5-HETrE

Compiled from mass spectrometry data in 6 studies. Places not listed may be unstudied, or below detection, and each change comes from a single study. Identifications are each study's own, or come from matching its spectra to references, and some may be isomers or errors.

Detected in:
- blood serum (Mus musculus) | 3 studies
- blood plasma (Homo sapiens) | 2 studies
- cecal contents (Mus musculus) | 1 study
- colon contents (Mus musculus) | 1 study
- colon (Rattus norvegicus) | 1 study
- blood plasma (Rattus norvegicus) | 1 study

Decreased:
- blood plasma of male F344 Pirc rats | high-dose TP-252 vs control diet | 4.7x (n=7)
- blood plasma of male F344 Pirc rats | high-dose TP-252 plus naproxen vs control diet | 6.8x (n=7)
- luminal contents of the cecum of C57BL/6 mice | amoxicillin vs vehicle | 13x (n=6)
- tumor-adjacent normal colon of male F344 Pirc rats | EPA-FFA vs control diet | 2.3x (n=7)
- luminal contents of the colon of C57BL/6 mice | amoxicillin vs vehicle | 5.8x (n=5)